Homo sapiens FXYD6 – FXYD domain-containing ion transport regulator 6

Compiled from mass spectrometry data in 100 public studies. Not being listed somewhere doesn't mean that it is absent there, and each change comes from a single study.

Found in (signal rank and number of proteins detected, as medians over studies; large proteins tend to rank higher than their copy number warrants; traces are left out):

parietal cortex — no. 510 of 3700 (1 study)
temporal lobe — no. 590 of 3800 (1 study)
iPSC-derived midbrain dopaminergic neurons — no. 910 of 6800 (2 studies, 430 to 1400)
brainstem — no. 770 of 4000 (1 study)
iPSC-derived cardiomyocytes — no. 1000 of 6000 (3 studies, 460 to 3700)
premotor cortex — no. 790 of 3700 (1 study)
brain — no. 910 of 4700 (3 studies, 460 to 1500)
amygdala — no. 560 of 1700 (1 study)
cerebral cortex — no. 1000 of 5500 (5 studies, 920 to 2200)
substantia nigra — no. 1100 of 4800 (3 studies, 420 to 2500)
aqueous humor — no. 440 of 780 (1 study)
occipital cortex — no. 990 of 3800 (1 study)
frontal cortex — no. 1000 of 3900 (4 studies, 250 to 1700)
2-cell embryo — no. 1300 of 6100 (1 study)
olfactory bulb — no. 980 of 3000 (2 studies, 540 to 1400)
cardiac organoids — no. 1400 of 5200 (2 studies, 1300 to 1600)
temporal cortex — no. 1500 of 4800 (2 studies, 570 to 2500)
prefrontal cortex — no. 1700 of 5000 (2 studies, 580 to 2800)
cerebellum — no. 1500 of 3700 (5 studies, 310 to 2000)
COR-L24 cells — no. 2300 of 8500 (1 study)
cerebral organoids — no. 2200 of 7500 (3 studies, 1000 to 3700)
white matter — no. 1900 of 5200 (2 studies, 1700 to 2000)
iPSC-derived neural cells — no. 2600 of 8300 (1 study)
NB1 cells — no. 2700 of 8300 (2 studies, 2600 to 2800)
hippocampal graft (Homo sapiens with Mus musculus) — no. 2600 of 7600 (1 study)
motor cortex — no. 1600 of 3000 (1 study)
hippocampus — no. 2000 of 4500 (4 studies, 1300 to 3000)
iPSC-derived cortical neurons — no. 2300 of 5500 (2 studies, 1200 to 3400)
cortical organoids — no. 2200 of 4800 (1 study)
IMR-32 cells — no. 1800 of 3200 (1 study)
frontal lobe — no. 1800 of 3000 (1 study)
entorhinal cortex — no. 2400 of 4800 (1 study)
telencephalic organoids — no. 2700 of 5900 (1 study)
iPSC-derived neurons — no. 3100 of 7500 (2 studies, 1000 to 5100)
induced neurons — no. 2700 of 5400 (4 studies, 1300 to 6500)
granulosa cells — no. 2500 of 4600 (1 study)
CA1 region of hippocampus — no. 2700 of 5300 (1 study)
middle temporal gyrus — no. 2100 of 3200 (1 study)
SH-SY5Y cells — no. 3200 of 7500 (3 studies, 1500 to 4900)
paraganglioma — no. 2200 of 3500 (1 study)
pluripotent stem cell-derived neurons — no. 2500 of 4100 (1 study)
high-grade glioma — no. 2700 of 4600 (1 study)
differentiated neural progenitor cells — no. 3000 of 5900 (1 study)
SaOS-2 cells — no. 2900 of 5400 (2 studies, 1400 to 4400)
craniopharyngioma — no. 2500 of 3600 (1 study)
iPSC-derived neuronal cells — no. 3700 of 7600 (1 study)
HEK293T cells — no. 4100 of 8600 (3 studies, 2700 to 4500)
SK-N-BE(2) cells — no. 3500 of 5600 (1 study)
LGG275 astrocytoma cells — no. 3600 of 5300 (1 study)
SK-N-BE(2) cells (Homo sapiens with Human alphaherpesvirus 3) — no. 3700 of 5600 (1 study)
stem cell-derived cerebral organoids — no. 3800 of 5600 (1 study)
HAP1 cells — no. 4400 of 7100 (1 study)
medulloblastoma — no. 4600 of 7200 (1 study)
retinal pigment epithelium — no. 4700 of 7100 (1 study)
BE(2)-C cells — no. 5000 of 7400 (1 study)
MAST109 cells — no. 5700 of 8700 (1 study)
Mast97 cells — no. 5800 of 8700 (1 study)
KCNR cells — no. 5800 of 8700 (1 study)

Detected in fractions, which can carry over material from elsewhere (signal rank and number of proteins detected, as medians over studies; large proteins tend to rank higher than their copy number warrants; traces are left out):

neuroblastoma xenograft, plasma membrane — no. 97 of 4300 (1 study)
NBL-S cells, plasma membrane — no. 130 of 4800 (1 study)
SK-N-BE(2)-C cells, plasma membrane — no. 150 of 4900 (1 study)
NB-EBC1 cells, plasma membrane — no. 200 of 5000 (1 study)
NLF cells, plasma membrane — no. 210 of 4300 (1 study)
IMR-5 cells, plasma membrane — no. 220 of 4500 (1 study)
Kelly cells, plasma membrane — no. 190 of 3400 (1 study)
iPSC-derived motor neurons, synaptosomes — no. 250 of 3300 (1 study)
brain, extracellular vesicles — no. 330 of 2400 (2 studies, 320 to 340)
brain, extracellular matrix — no. 250 of 1200 (1 study)
cerebral cortex, synaptosomes — no. 240 of 840 (1 study)
SH-SY5Y cells, cell surface — no. 420 of 2300 (1 study)
cerebral organoids, extracellular vesicles — no. 320 of 1300 (1 study)
brain white matter, myelin — no. 690 of 4600 (1 study)
NGP cells, plasma membrane — no. 820 of 5500 (1 study)
middle frontal gyrus, membranes — no. 500 of 1700 (1 study)
rhabdomyosarcoma cells, membranes — no. 1000 of 4500 (1 study)
hippocampus, RIPA buffer extract — no. 1200 of 4200 (1 study)
SH-SY5Y cells, plasma membrane — no. 1300 of 4600 (1 study)

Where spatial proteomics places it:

plasma membrane — HEK293 cells, iNeurons

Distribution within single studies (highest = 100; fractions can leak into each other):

COR-L24 cells 100, TT cells 7, KYSE-270 cells 2

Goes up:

day 70 vs day 0 of differentiation — human cerebral organoids derived from stem cells — 2× (n=4)
day 120 vs day 0 of differentiation — human cerebral organoids derived from stem cells — 2.1× (n=4)
14 days of differentiation (PBS) vs undifferentiated — human neural stem cells differentiated in culture for 14 days vs human neural stem cells in culture — 2.8× (n=3)
chronic heat stress 39 °C for 1 day vs 37 °C, Hsp90β knockout — human HEK293T cells — 1.6× (n=3)
chronic heat stress 39 °C for 4 days vs 37 °C, Hsp90β knockout — human HEK293T cells — 1.5× (n=3)
day 4 vs day 0 of neuronal differentiation — H9 human embryonic stem cells differentiating into induced neurons by NGN2 induction — 1.5× (n=2)
day 6 vs day 0 of neuronal differentiation — H9 human embryonic stem cells differentiating into induced neurons by NGN2 induction — 2.6× (n=2)
day 8 vs day 0 of neuronal differentiation — H9 human embryonic stem cells differentiating into induced neurons by NGN2 induction — 2× (n=2)
day 10 vs day 0 of neuronal differentiation — H9 human embryonic stem cells differentiating into induced neurons by NGN2 induction — 3× (n=2)
day 12 vs day 0 of neuronal differentiation — H9 human embryonic stem cells differentiating into induced neurons by NGN2 induction — 3.3× (n=2)

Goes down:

day 11 of differentiation vs day 0 iPSCs — human Ff-I01 iPSCs differentiated into hepatocyte-like cells in 2D culture — 1.9× (n=3)
day 13 of differentiation vs day 0 iPSCs — human Ff-I01 iPSCs differentiated into hepatocyte-like cells in 2D culture — 5.1× (n=3)
day 17 of differentiation vs day 0 iPSCs — human Ff-I01 iPSCs differentiated into hepatocyte-like cells in 2D culture — 92× (n=2)
day 21 of differentiation vs day 0 iPSCs — human Ff-I01 iPSCs differentiated into hepatocyte-like cells in 2D culture — 46× (n=3)

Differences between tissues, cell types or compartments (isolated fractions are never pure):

density fraction 8 vs fraction 1 — extracellular vesicles isolated by density gradient from postmortem brain tissue of individuals with Alzheimer's disease — 2.3× lower (n=5)
nucleus vs whole cell input — human neural stem cells — 1.7× higher (n=4)
nucleus vs cytosol — human neural stem cells — 2.2× higher (n=4)
small extracellular vesicles vs cell lysate — human SW620 colorectal cancer cells — quantified only in SW620 sEV (n=3)
large extracellular vesicles vs cell lysate — human SW620 colorectal cancer cells — quantified only in SW620 lEV (n=3)